## Chaperonin 60 subunit beta 2 chloroplastic (ZEAMMB73_Zm00001d035937) in Zea mays

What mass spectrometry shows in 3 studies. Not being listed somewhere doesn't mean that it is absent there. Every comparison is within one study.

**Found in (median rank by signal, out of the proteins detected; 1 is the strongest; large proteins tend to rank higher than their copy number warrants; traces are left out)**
leaf | #48 of 1500 (1 study)
embryo | #380 of 1700 (1 study)
callus | #940 of 1400 (1 study)

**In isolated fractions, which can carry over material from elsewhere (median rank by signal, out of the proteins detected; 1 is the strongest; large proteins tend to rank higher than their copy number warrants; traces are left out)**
leaf, depleted of abundant proteins | #430 of 2100 (1 study)

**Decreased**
callus induced from immature embryo (one month) vs immature embryo — callus induced in culture from immature zygotic embryos of maize Tuxpeño VS-535 vs immature zygotic embryos of maize Tuxpeño VS-535 — 3.1x (n=3)
callus induced from mature embryo (one month) vs mature embryo — callus induced in culture from mature zygotic embryos of maize Tuxpeño VS-535 vs mature zygotic embryos of maize Tuxpeño VS-535 — 1.5x (n=3)
mature embryo vs immature embryo — mature zygotic embryos of maize Tuxpeño VS-535 vs immature zygotic embryos of maize Tuxpeño VS-535 — 1.8x (n=3)
PEG osmotic stress vs control in sensitive line — leaves of popcorn maize seedlings of the osmotic-sensitive inbred line 1877-3 — 2.2x (n=3)